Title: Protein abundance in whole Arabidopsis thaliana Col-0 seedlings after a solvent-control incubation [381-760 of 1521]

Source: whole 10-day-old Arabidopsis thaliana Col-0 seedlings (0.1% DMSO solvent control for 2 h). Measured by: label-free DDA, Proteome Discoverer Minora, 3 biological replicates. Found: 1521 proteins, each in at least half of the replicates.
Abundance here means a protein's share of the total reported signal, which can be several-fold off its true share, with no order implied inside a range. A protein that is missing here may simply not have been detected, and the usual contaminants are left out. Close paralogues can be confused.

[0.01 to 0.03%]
Acetyl-CoA acetyltransferase 2 (ACCT2) [Q8S4Y1]
Aconitate hydratase 3, mitochondrial (ACO3) [Q9SIB9]
Acyl carrier protein 3, chloroplastic (ACP3) [P25702]
Acyl carrier protein 4, chloroplastic (ACP4) [Q9SW21]
ACT domain-containing protein ACR12 (ACR12) [Q9LZ23]
Alcohol dehydrogenase class-3 (ADH2) [Q96533]
Adenosine kinase 2 (ADK2) [Q9LZG0]
Aspartyl protease AED3 (AED3) [O04496]
Alanine aminotransferase 1, mitochondrial (ALAAT1) [F4I7I0]
Aldehyde dehydrogenase family 2 member B4, mitochondrial (ALDH2B4) [Q9SU63]
Aldehyde dehydrogenase family 2 member C4 (ALDH2C4) [Q56YU0]
Acetolactate synthase, chloroplastic (ALS) [P17597]
Metacaspase-4 (AMC4) [O64517]
Annexin D2 (ANN2) [Q9XEE2]
L-ascorbate peroxidase 3 (APX3) [Q42564]
Asparagine synthetase [glutamine-hydrolyzing] 2 (ASN2) [Q9LV77]
Aspartate aminotransferase, mitochondrial (ASP1) [P46643]
RNA-binding (RRM/RBD/RNP motifs) family protein (At1g01080) [AT1G01080]
Thioredoxin M1, chloroplastic (At1g03680) [O48737]
Uncharacterized oxidoreductase At1g06690, chloroplastic (At1g06690) [Q94A68]
AT1G17100 [AT1G17100.1]
Translation initiation factor IF-2, chloroplastic (At1g17220) [Q9SHI1]
Probable phosphoglucomutase, cytoplasmic 1 (At1g23190) [O49299]
(thale cress) hypothetical protein (At1g27090) [AT1G27090]
AT1G29250 [AT1G29250.1]
GDSL esterase/lipase At1g29670 (At1g29670) [Q9C7N4]
AT1G51400 [AT1G51400.1]
UPF0603 protein At1g54780, chloroplastic (At1g54780) [Q9ZVL6]
Dimethylallyl, adenosine tRNA methylthiotransferase (At1g62780) [AT1G62780]
Probable lactoylglutathione lyase, chloroplastic (At1g67280) [Q8W593]
Small ribosomal subunit protein cS23z (At1g68590) [Q9SX22]
Uncharacterized protein At1g71500 (At1g71500) [AT1G71500]
Nascent polypeptide-associated complex subunit beta (At1g73230) [Q9CAT7]
EP1-like glycoprotein 2 (At1g78830) [Q9ZVA2]
Probable N-acetyl-gamma-glutamyl-phosphate reductase, chloroplastic (At2g19940) [Q93Z70]
At2g21530 (At2g21530) [AT2G21530]
At2g27680/F15K20.22 (At2g27680) [AT2G27680]
peptidylprolyl isomerase (At2g30695) [AT2G30695]
Probable fructokinase-1 (At2g31390) [Q9SID0]
Chaperonin CPN60-like 1, mitochondrial (At2g33210) [Q8L7B5]
Thioredoxin F1, chloroplastic (At3g02730) [Q9XFH8]
Eukaryotic translation initiation factor 3 subunit like protein (At3g11400) [AT3G11400]
Lysine--tRNA ligase, cytoplasmic (At3g11710) [Q9ZPI1]
Leucine-rich repeat-containing N-terminal plant-type domain-containing protein (At3g20820) [AT3G20820]
Hydrophobic seed protein domain-containing protein (At3g22120) [AT3G22120]
Glutathione reductase, cytosolic (At3g24170) [P48641]
Major latex protein, putative (At3g26450) [AT3G26450]
AT3G52500 [AT3G52500.1]
Pyruvate kinase (At3g52990) [AT3G52990]
Peptidase A1 domain-containing protein (At3g54400) [AT3G54400]
Uncharacterized protein AT4g09040 (At4g09040) [AT4G09040]
FAM10 family protein At4g22670 (At4g22670) [Q93YR3]
Argininosuccinate synthase, chloroplastic (At4g24830) [Q9SZX3]
Uncharacterized protein At4g28440 (At4g28440) [O49453]
Tautomerase/MIF superfamily protein (At5g01650) [AT5G01650]
2-Cys peroxiredoxin BAS1-like, chloroplastic (At5g06290) [Q9C5R8]
Peptidase A1 domain-containing protein (At5g07030) [AT5G07030]
Succinate--CoA ligase [ADP-forming] subunit alpha-1, mitochondrial (At5g08300) [P68209]
AT5G08570 [AT5G08570.1]
AT5G13420 [AT5G13420.1]
Rhodanese-like/PpiC domain-containing protein 12, chloroplastic (At5g19370) [Q93WI0]
Serine--tRNA ligase, cytoplasmic (At5g27470) [Q39230]
AT5G44020 [AT5G44020.1]
Dihydrolipoyllysine-residue succinyltransferase component of 2-oxoglutarate dehydrogenase complex 1, mitochondrial (At5g55070) [Q9FLQ4]
Probable pterin-4-alpha-carbinolamine dehydratase, chloroplastic (ATP1) [Q9LU63]
Copper transport protein ATX1 (ATX1) [Q94BT9]
UDP-D-apiose/UDP-D-xylose synthase 2 (AXS2) [Q9SGE0]
Branched-chain-amino-acid aminotransferase 3, chloroplastic (BCAT3) [Q9M401]
Biotin carboxyl carrier protein of acetyl-CoA carboxylase 1, chloroplastic (BCCP1) [Q42533]
Beta-D-glucopyranosyl abscisate beta-glucosidase (BGLU18) [Q9SE50]
Heat shock 70 kDa protein BIP2 (BIP2) [Q39043]
Protein BTR1 (BTR1) [Q9LZ82]
Cinnamyl alcohol dehydrogenase 7 (CAD7) [Q02971]
Probable cinnamyl alcohol dehydrogenase 9 (CAD9) [P42734]
Carbamoyl phosphate synthase small chain, chloroplastic (CARA) [Q9LVW7]
Catalase-3 (CAT3) [Q42547]
NADH-cytochrome b5 reductase-like protein (CBR2) [P83291]
CBS domain-containing protein CBSX2, chloroplastic (CBSX2) [Q9C5D0]
CBS domain-containing protein CBSX3, mitochondrial (CBSX3) [Q9LEV3]
T-complex protein 1 subunit beta (CCT2) [Q940P8]
T-complex protein 1 subunit gamma (CCT3) [Q84WV1]
T-complex protein 1 subunit theta (CCT8) [Q94K05]
Magnesium protoporphyrin IX methyltransferase, chloroplastic (CHLM) [Q9SW18]
Casein kinase 1-like protein 11 (CKL11) [Q39050]
Chaperone protein ClpB3, chloroplastic (CLPB3) [Q9LF37]
ATP-dependent Clp protease proteolytic subunit 6, chloroplastic (CLPP6) [Q9SAA2]
ATP-dependent Clp protease proteolytic subunit-related protein 1, chloroplastic (CLPR1) [Q9XJ35]
ATP-dependent Clp protease proteolytic subunit-related protein 2, chloroplastic (CLPR2) [Q9XJ36]
ATP-dependent Clp protease ATP-binding subunit CLPT2, chloroplastic (CLPT2) [Q8GW78]
RNA-binding protein CP31B, chloroplastic (CP31B) [Q9FGS0]
RNA-binding protein CP33, chloroplastic (CP33) [Q39061]
10 kDa chaperonin, mitochondrial (CPN10) [P34893]
Cold shock protein 2 (CSP2) [Q41188]
Fructose-1,6-bisphosphatase, cytosolic (CYFBP) [Q9MA79]
Peptidyl-prolyl cis-trans isomerase CYP18-3 (CYP18-3) [P34790]
Peptidyl-prolyl cis-trans isomerase CYP19-4 (CYP19-4) [Q8LDP4]
Cysteine proteinase inhibitor 6 (CYS6) [Q8H0X6]
LL-diaminopimelate aminotransferase, chloroplastic (DAP) [Q93ZN9]
Phospho-2-dehydro-3-deoxyheptonate aldolase 2, chloroplastic (DHS2) [Q00218]
Protein DJ-1 homolog A (DJ1A) [Q9FPF0]
1-deoxy-D-xylulose 5-phosphate reductoisomerase, chloroplastic (DXR) [Q9XFS9]
Pyruvate dehydrogenase E1 component subunit alpha-1, mitochondrial (E1 ALPHA) [P52901]
Chorismate synthase, chloroplastic (EMB1144) [P57720]
Dihydrolipoyllysine-residue acetyltransferase component 5 of pyruvate dehydrogenase complex, chloroplastic (EMB3003) [Q9C8P0]
Dehydrin ERD14 (ERD14) [P42763]
Stearoyl-[acyl-carrier-protein] 9-desaturase 7, chloroplastic (FAB2) [O22832]
Formate dehydrogenase, chloroplastic/mitochondrial (FDH1) [Q9S7E4]
Peptidyl-prolyl cis-trans isomerase FKBP16-3, chloroplastic (FKBP16-3) [O22870]
Fasciclin-like arabinogalactan protein 8 (FLA8) [O22126]
Superoxide dismutase [Fe] 1, chloroplastic (FSD1) [P21276]
Fumarate hydratase 1, mitochondrial (FUM1) [P93033]
Glyceraldehyde-3-phosphate dehydrogenase GAPCP1, chloroplastic (GAPCP1) [Q9SAJ6]
Glutamate dehydrogenase 2 (GDH2) [Q38946]
Guanosine nucleotide diphosphate dissociation inhibitor 1 (GDI1) [Q96254]
Nitrogen regulatory protein P-II homolog (GLB1) [Q9ZST4]
Inactive GDSL esterase/lipase-like protein 23 (GLL23) [Q8W4H8]
Germin-like protein subfamily 3 member 1 (GLP1) [P94040]
Germin-like protein subfamily 2 member 1 (GLP4) [P94014]
Lactoylglutathione lyase GLX1 (GLX1) [O65398]
Phospholipid hydroperoxide glutathione peroxidase 1, chloroplastic (GPX1) [P52032]
Probable phospholipid hydroperoxide glutathione peroxidase 6, mitochondrial (GPX6) [O48646]
14-3-3-like protein GF14 epsilon (GRF10) [P48347]
14-3-3-like protein GF14 omega (GRF2) [Q01525]
14-3-3-like protein GF14 upsilon (GRF5) [P42645]
Bifunctional monothiol glutaredoxin-S16, chloroplastic (GRXS16) [Q8H7F6]
Glutamate--cysteine ligase, chloroplastic (GSH1) [P46309]
Glutathione S-transferase F10 (GSTF10) [P42761]
Glutathione S-transferase F2 (GSTF2) [P46422]
Glutathione S-transferase U5 (GSTU5) [P46421]
Histone deacetylase HDT2 (HDT2) [Q56WH4]
Uroporphyrinogen decarboxylase 1, chloroplastic (HEME1) [Q93ZB6]
Heat shock 70 kDa protein 10, mitochondrial (HSP70-10) [Q9LDZ0]
Endoplasmin homolog (HSP90-7) [Q9STX5]
Histone H3.3 (HTR4) [P59169]
Pyruvate dehydrogenase E1 component subunit alpha-2, mitochondrial (IAR4) [Q8H1Y0]
Isocitrate dehydrogenase [NAD] catalytic subunit 5, mitochondrial (IDH5) [Q945K7]
Translation initiation factor IF3-2, chloroplastic (IF3-2) [O82234]
3-isopropylmalate dehydratase large subunit, chloroplastic (IIL1) [Q94AR8]
3-isopropylmalate dehydrogenase 3, chloroplastic (IMDH3) [Q9SA14]
4-hydroxy-3-methylbut-2-en-1-yl diphosphate synthase (ferredoxin), chloroplastic (ISPG) [F4K0E8]
4-hydroxy-3-methylbut-2-enyl diphosphate reductase, chloroplastic (ISPH) [Q94B35]
Jacalin-related lectin 35 (JAL35) [O04309]
3-oxoacyl-[acyl-carrier-protein] synthase I, chloroplastic (KAS1) [P52410]
3-ketoacyl-CoA thiolase 5, peroxisomal (KAT5) [Q570C8]
Leucine aminopeptidase 1 (LAP1) [P30184]
Chlorophyll a-b binding protein 3, chloroplastic (LHCB3) [Q9S7M0]
LHCB6 [AT1G15820.1]
Dihydrolipoyl dehydrogenase 2, mitochondrial (LPD2) [Q9M5K2]
Methylthioalkylmalate synthase 1, chloroplastic (MAM1) [Q9FG67]
Methionine aminopeptidase 1B, chloroplastic (MAP1B) [Q9FV52]
MAR-binding filament-like protein 1 (MFP1) [Q9LW85]
Superoxide dismutase [Mn] 1, mitochondrial (MSD1) [O81235]
Peptide methionine sulfoxide reductase A4, chloroplastic (MSR4) [P54150]
Peptide methionine sulfoxide reductase B2, chloroplastic (MSRB2) [Q9C5C8]
Nucleoside diphosphate kinase II, chloroplastic (NDPK2) [O64903]
Thiohydroximate-O-sulfate sulfur/sulfate-lyase (nitrile-forming) NSP1 (NSP1) [Q9SDM9]
Thioredoxin reductase 2 (NTR2) [Q39242]
NADPH-dependent thioredoxin reductase 3 (NTRC) [O22229]
Nucleolin 1 (NUCL1) [Q9FVQ1]
Outer envelope pore protein 16-1, chloroplastic (OEP161) [Q9ZV24]
Flavone 3'-O-methyltransferase 1 (OMT1) [Q9FK25]
Organellar oligopeptidase A, chloroplastic/mitochondrial (OOP) [Q94AM1]
12-oxophytodienoate reductase 1 (OPR1) [Q8LAH7]
Co-chaperone protein p23-1 (P23-1) [Q8L7U4]
Delta-1-pyrroline-5-carboxylate synthase A (P5CSA) [P54887]
Polyadenylate-binding protein 2 (PAB2) [P42731]
Polyadenylate-binding protein 4 (PAB4) [O22173]
Proteasome subunit alpha type-4-A (PAC1) [O81148]
Proteasome subunit alpha type-7-A (PAD1) [P30186]
Proteasome subunit alpha type-5-A (PAE1) [O81149]
Probable plastid-lipid-associated protein 1, chloroplastic (PAP1) [O81439]
Probable plastid-lipid-associated protein 2, chloroplastic (PAP2) [O49629]
Probable plastid-lipid-associated protein 3, chloroplastic (PAP3) [O82291]
Probable plastid-lipid-associated protein 9, chloroplastic (PAP9) [Q9M2P7]
Proteasome subunit beta type-1 (PBF1) [P42742]
Proteasome subunit beta type-4 (PBG1) [Q7DLR9]
Defensin-like protein 2 (PDF2.2) [Q39182]
Protein disulfide-isomerase like 2-1 (PDIL2-1) [O22263]
Probable 2,3-bisphosphoglycerate-independent phosphoglycerate mutase 2 (PGM2) [Q9M9K1]
Prohibitin-2, mitochondrial (PHB2) [Q9ZNT7]
Plastidial pyruvate kinase 2 (PKP2) [Q9FLW9]
PLAT domain-containing protein 1 (PLAT1) [O65660]
Photosynthetic NDH subunit of subcomplex B 1, chloroplastic (PNSB1) [Q9S9N6]
Photosynthetic NDH subunit of lumenal location 3, chloroplastic (PNSL3) [Q9SGH4]
Photosynthetic NDH subunit of lumenal location 5, chloroplastic (PNSL5) [Q9ASS6]
Soluble inorganic pyrophosphatase 2 (PPA2) [P21216]
Phosphoenolpyruvate carboxylase 1 (PPC1) [Q9MAH0]
PsbP domain-containing protein 3, chloroplastic (PPD3) [Q9S720]
Protoporphyrinogen oxidase 1, chloroplastic (PPOX1) [P55826]
Phosphoserine aminotransferase 1, chloroplastic (PSAT1) [Q96255]
Photosystem II CP47 reaction center protein (psbB) [P56777]
Photosystem II CP43 reaction center protein (psbC) [P56778]
Photosystem II D2 protein (psbD) [P56761]
Photosystem II 22 kDa protein, chloroplastic (PSBS) [Q9XF91]
Large ribosomal subunit protein cL38 (PSRP6) [Q9FKP0]
Adenylosuccinate synthetase, chloroplastic (PURA) [Q96529]
Cytochrome b-c1 complex subunit 7-1, mitochondrial (QCR7-1) [Q9SUU5]
Small ribosomal subunit protein RACK1y (RACK1B) [Q9C4Z6]
Rubisco accumulation factor 1.2, chloroplastic (RAF1.2) [Q9SR19]
Glycine-rich RNA-binding protein 2, mitochondrial (RBG2) [Q9SVM8]
Ferredoxin--NADP reductase, root isozyme 1, chloroplastic (RFNR1) [Q9M0V6]
DEAD-box ATP-dependent RNA helicase 11 (RH11) [Q8LA13]
Reactive Intermediate Deaminase A, chloroplastic (RIDA) [Q94JQ4]
Large ribosomal subunit protein uL2cz/uL2cy (rpl2-A) [P56791]
Large ribosomal subunit protein eL22y (RPL22C) [Q9FE58]
Large ribosomal subunit protein uL24z (RPL26A) [P51414]
Large ribosomal subunit protein bL27c (RPL27) [Q9FLN4]
Large ribosomal subunit protein eL28y (RPL28C) [Q9M0E2]
Large ribosomal subunit protein eL30x (RPL30C) [Q9LSA3]
Large ribosomal subunit protein bL33c (rpl33) [P56796]
Large ribosomal subunit protein eL33z (RPL35AB) [Q9FZH0]
Large ribosomal subunit protein uL4z (RPL4A) [Q9SF40]
26S proteasome non-ATPase regulatory subunit 14 homolog (RPN11) [Q9LT08]
Large ribosomal subunit protein P1w (RPP1A) [Q8LCW9]
Large ribosomal subunit protein P1y (RPP1C) [Q8LEQ0]
Small ribosomal subunit protein uS17z (RPS11A) [P16181]
Small ribosomal subunit protein uS15z (RPS13A) [P59223]
Small ribosomal subunit protein uS14c (rps14) [P56804]
Small ribosomal subunit protein eS24z (RPS24A) [Q9SS17]
Small ribosomal subunit protein eS25x (RPS25D) [Q8GYL5]
Small ribosomal subunit protein eS25w (RPS25E) [Q9T029]
Small ribosomal subunit protein eS26z (RPS26B) [Q8LPJ7]
Small ribosomal subunit protein eS28z/eS28y (RPS28A) [Q9SR73]
Small ribosomal subunit protein eS28x (RPS28C) [P34789]
Small ribosomal subunit protein bTHXc (RPS31) [O80439]
Small ribosomal subunit protein eS1y (RPS3AB) [Q42262]
Small ribosomal subunit protein eS4y (RPS4B) [P49204]
Small ribosomal subunit protein bS6c (RPS6) [Q8VY91]
26S proteasome regulatory subunit 7 homolog A (RPT1A) [Q9SSB5]
26S proteasome regulatory subunit 4 homolog B (RPT2B) [Q9SL67]
26S proteasome regulatory subunit 6B homolog (RPT3) [Q9SEI4]
26S proteasome regulatory subunit 8 homolog A (RPT6A) [Q9C5U3]
S-adenosylmethionine synthase 1 (SAM1) [P23686]
Subtilisin-like protease SBT1.4 (SBT1.4) [Q9LVJ1]
Sorbitol dehydrogenase (SDH) [Q9FJ95]
Succinate dehydrogenase [ubiquinone] flavoprotein subunit 1, mitochondrial (SDH1-1) [O82663]
Succinate dehydrogenase subunit 5, mitochondrial (SDH5) [Q9SX77]
Assimilatory sulfite reductase (ferredoxin), chloroplastic (SIR) [Q9LZ66]
Spermidine synthase 2 (SPDSYN2) [O48661]
Putative elongation factor TypA-like SVR3, chloroplastic (SVR3) [F4K410]
Formate--tetrahydrofolate ligase (THFS) [Q9SPK5]
Protein TIC 62, chloroplastic (TIC62) [Q8H0U5]
Eukaryotic translation initiation factor 3 subunit F (TIF3F1) [O04202]
Eukaryotic translation initiation factor 3 subunit I (TIF3I1) [Q38884]
Thylakoid lumenal 17.4 kDa protein, chloroplastic (TL17) [P81760]
Tripeptidyl-peptidase 2 (TPP2) [F4JVN6]
Tryptophan synthase beta chain 1, chloroplastic (TSB1) [P14671]
Ribonuclease TUDOR 2 (TSN2) [Q9FLT0]
Tubulin beta-4 chain (TUBB4) [P24636]
UMP-CMP kinase 3 (UMK3) [O04905]
Stress-response A/B barrel domain-containing protein UP3 (UP3) [Q9SIP1]
UDP-glucuronic acid decarboxylase 3 (UXS3) [Q9FIE8]
V-type proton ATPase subunit C (VHA-C) [Q9SDS7]
V-type proton ATPase subunit G1 (VHA-G1) [O82628]
Membrane-associated protein VIPP1, chloroplastic (VIPP1) [O80796]

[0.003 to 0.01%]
ADP,ATP carrier protein 1, mitochondrial (AAC1) [P31167]
Oxalate--CoA ligase (AAE3) [Q9SMT7]
ABC transporter I family member 6, chloroplastic (ABCI6) [Q9CAF5]
ATP-citrate synthase alpha chain protein 1 (ACLA-1) [Q9SGY2]
NADPH-dependent oxidoreductase 2-alkenal reductase (AER) [Q39172]
Non-classical arabinogalactan protein 31 (AGP31) [Q9FZA2]
Serine--glyoxylate aminotransferase (AGT1) [Q56YA5]
Anaerobic nitrite reductase AHB2 (AHB2) [O24521]
Protein AIG2 B (AIG2B) [Q9MBH2]
Ankyrin repeat domain-containing protein 2A (AKR2A) [Q9SAR5]
Alanine--tRNA ligase (ALATS) [P36428]
ATP sulfurylase 2 (APS2) [Q43870]
Arginase 2, chloroplastic/mitochondrial (ARGAH2) [Q9ZPF5]
Glycine--tRNA ligase, mitochondrial 1 (At1g29880) [O23627]
Uncharacterized protein (At1g33810) [AT1G33810]
AT1G48860 [AT1G48860.1]
Beta-ketoacyl-[acyl-carrier-protein] synthase III, chloroplastic (At1g62640) [P49243]
Probable phosphoglucomutase, cytoplasmic 2 (At1g70730) [Q9SGC1]
CobW C-terminal domain-containing protein (At1g80480) [AT1G80480]
UPF0548 protein At2g17695 (At2g17695) [Q8GXB1]
NADH dehydrogenase [ubiquinone] 1 alpha subcomplex subunit 9, mitochondrial (At2g20360) [Q9SK66]
Pathogenesis-related thaumatin superfamily protein (At2g28790) [AT2G28790]
AT3G07720 [AT3G07720.1]
Uncharacterized protein At3g08030 (At3g08030) [AT3G08030]
NADH dehydrogenase [ubiquinone] 1 alpha subcomplex subunit 6 (At3g12260) [Q9LHI0]
AT3G23700 [AT3G23700.1]
AT3G53990 [AT3G53990.1]
2-oxoglutarate dehydrogenase, E1 subunit-like protein (At3g55410) [AT3G55410]
(thale cress) hypothetical protein (At3g59980) [AT3G59980]
NADH dehydrogenase [ubiquinone] flavoprotein 2, mitochondrial (At4g02580) [O22769]
NAD(P)-binding Rossmann-fold superfamily protein (At4g18810) [AT4G18810]
N-acyl-aliphatic-L-amino acid amidohydrolase (At4g38220) [AT4G38220]
Haloacid dehalogenase-like hydrolase domain-containing protein At4g39970 (At4g39970) [Q680K2]
30S ribosomal protein (At5g24490) [AT5G24490]
Uncharacterized protein At5g48480 (At5g48480) [Q9LV66]
glucose-6-phosphate 1-epimerase (At5g66530) [AT5G66530]
Chaperone protein dnaJ 3 (ATJ3) [Q94AW8]
Glycerol-3-phosphate acyltransferase, chloroplastic (ATS1) [Q43307]
Beta carbonic anhydrase 4 (BCA4) [Q94CE4]
Protein BUNDLE SHEATH DEFECTIVE 2, chloroplastic (BSD2) [Q9SN73]
Acetyl-coenzyme A carboxylase carboxyl transferase subunit alpha, chloroplastic (CAC3) [Q9LD43]
Cinnamyl alcohol dehydrogenase 4 (CAD4) [P48523]
Carbamoyl phosphate synthase arginine-specific large chain, chloroplastic (CARB) [Q42601]
T-complex protein 1 subunit epsilon (CCT5) [O04450]
T-complex protein 1 subunit zeta 1 (CCT6A) [Q9M888]
Magnesium-chelatase subunit ChlI-2, chloroplastic (CHLI2) [Q5XF33]
ATP-dependent Clp protease proteolytic subunit-related protein 4, chloroplastic (CLPR4) [Q8LB10]
ATP-dependent Clp protease ATP-binding subunit CLPT1, chloroplastic (CLPT1) [Q93WL3]
Calreticulin-1 (CRT1) [O04151]
Probable carboxylesterase 12 (CXE12) [Q9SMN0]
Cytochrome c-1 (CYTC-1) [O23138]
4-hydroxy-tetrahydrodipicolinate reductase 1, chloroplastic (DAPB1) [O80574]
Protease Do-like 1, chloroplastic (DEGP1) [O22609]
Dihydroxy-acid dehydratase, chloroplastic (DHAD) [Q9LIR4]
Protein EARLY RESPONSIVE TO DEHYDRATION 15 (ERD15) [Q39096]
ATP-dependent zinc metalloprotease FTSH 8, chloroplastic (FTSH8) [Q8W585]
Cell division protein FtsZ homolog 2-1, chloroplastic (FTSZ2-1) [O82533]
Gamma-glutamyl peptidase 1 (GGP1) [Q9M0A7]
14-3-3-like protein GF14 phi (GRF4) [P46077]
Glutamate-1-semialdehyde 2,1-aminomutase 1, chloroplastic (GSA1) [P42799]
Fe-S cluster assembly factor HCF101, chloroplastic (HCF101) [Q6STH5]
Protein HIGH CHLOROPHYLL FLUORESCENCE PHENOTYPE 244, chloroplastic (HCF244) [O65502]
Protein HHL1, chloroplastic (HHL1) [Q8LDL0]
ATP phosphoribosyltransferase 2, chloroplastic (HISN1B) [Q8GSJ1]
Histidinol dehydrogenase, chloroplastic (HISN8) [Q9C5U8]
Isocitrate dehydrogenase [NAD] regulatory subunit 1, mitochondrial (IDH1) [Q8LFC0]
Importin subunit alpha-2 (IMPA2) [F4JL11]
Leucine aminopeptidase 2, chloroplastic (LAP2) [Q944P7]
Diaminopimelate decarboxylase 2, chloroplastic (LYSA2) [Q94A94]
MLP-like protein 43 (MLP43) [Q9SSK5]
Protein MAINTENANCE OF PSII UNDER HIGH LIGHT 1 (MPH1) [Q9FL44]
NADP-dependent malic enzyme 2 (NADP-ME2) [Q9LYG3]
Acetylglutamate kinase, chloroplastic (NAGK) [Q9SCL7]
NAD(P)H-quinone oxidoreductase subunit M, chloroplastic (ndhM) [Q2V2S7]
Bifunctional dTDP-4-dehydrorhamnose 3,5-epimerase/dTDP-4-dehydrorhamnose reductase (NRS/ER) [Q9LQ04]
Ornithine transcarbamylase, chloroplastic (OTC) [O50039]
Glutamate--tRNA ligase, chloroplastic/mitochondrial (OVA3) [Q9FEA2]
Probable plastid-lipid-associated protein 8, chloroplastic (PAP8) [Q941D3]
Proliferating cell nuclear antigen 2 (PCNA2) [Q9ZW35]
Pyruvate dehydrogenase E1 component subunit beta-2, chloroplastic (PDH-E1 BETA) [Q9C6Z3]
Peroxidase 34 (PER34) [Q9SMU8]
Pyrophosphate--fructose 6-phosphate 1-phosphotransferase subunit beta 1 (PFP-BETA1) [Q8W4M5]
6-phosphogluconate dehydrogenase, decarboxylating 2 (PGD2) [Q9FWA3]
Protein PROTON GRADIENT REGULATION 5, chloroplastic (PGR5) [Q9SL05]
Alpha-glucan phosphorylase 2, cytosolic (PHS2) [Q9SD76]
Phospholipase D alpha 1 (PLDALPHA1) [Q38882]
Pectinesterase/pectinesterase inhibitor 3 (PME3) [O49006]
Photosynthetic NDH subunit of lumenal location 4, chloroplastic (PNSL4) [Q9SCY3]
Gamma-aminobutyrate transaminase POP2, mitochondrial (POP2) [Q94CE5]
PsbP domain-containing protein 4, chloroplastic (PPD4) [O49292]
PsbP-like protein 1, chloroplastic (PPL1) [P82538]
Profilin-2 (PRF2) [Q42418]
Photosystem I reaction center subunit psaK, chloroplastic (PSAK) [Q9SUI5]
Photosystem II D1 precursor processing protein PSB27-H2, chloroplastic (PSB27-2) [Q9ZVZ9]
Photosystem II protein D1 (psbA) [P83755]
Large ribosomal subunit protein cL37 (PSRP5) [Q9LER7]
Red chlorophyll catabolite reductase, chloroplastic (RCCR) [Q8LDU4]
Cysteine protease RD19A (RD19A) [P43296]
Large ribosomal subunit protein uL16c (rpl16) [P56793]
Large ribosomal subunit protein eL24y (RPL24B) [P38666]
Large ribosomal subunit protein eL31z (RPL31A) [Q9SLL7]
Large ribosomal subunit protein uL30y (RPL7B) [P60040]
26S proteasome non-ATPase regulatory subunit 4 homolog (RPN10) [P55034]
DNA-directed RNA polymerase subunit alpha (rpoA) [P56762]
Large ribosomal subunit protein P1z (RPP1B) [O23095]
Small ribosomal subunit protein uS11y (RPS14B) [Q9CAX6]
Small ribosomal subunit protein eS27w (RPS27D) [Q8L953]
Small ribosomal subunit protein uS14z/uS14y/uS14x (RPS29A) [Q680P8]
Small ribosomal subunit protein eS7z (RPS7A) [Q9C514]
Serine/arginine-rich splicing factor RSZ22 (RSZ22) [O81126]
Adenosylhomocysteinase 2 (SAHH2) [Q9LK36]
3'(2'),5'-bisphosphate nucleotidase 1 (SAL1) [Q42546]
Selenium-binding protein 1 (SBP1) [O23264]
S-formylglutathione hydrolase (SFGH) [Q8LAS8]
Serine hydroxymethyltransferase 3, chloroplastic (SHM3) [Q94JQ3]
UDP-sulfoquinovose synthase, chloroplastic (SQD1) [O48917]
Rhodanese-like domain-containing protein 11, chloroplastic (STR11) [Q0WWT7]
Rhodanese-like domain-containing protein 9, chloroplastic (STR9) [O48529]
Phosphomethylpyrimidine synthase, chloroplastic (THIC) [O82392]
Thioredoxin H3 (TRX3) [Q42403]
Ubiquitin-conjugating enzyme E2 36 (UBC36) [Q9FZ48]
Ubiquitin-conjugating enzyme E2 variant 1D (UEV1D) [Q9SVD7]
Vegetative storage protein 2 (VSP2) [O82122]
WRKY transcription factor 55 (WRKY55) [Q9SHB5]
Alpha-xylosidase 1 (XYL1) [Q9S7Y7]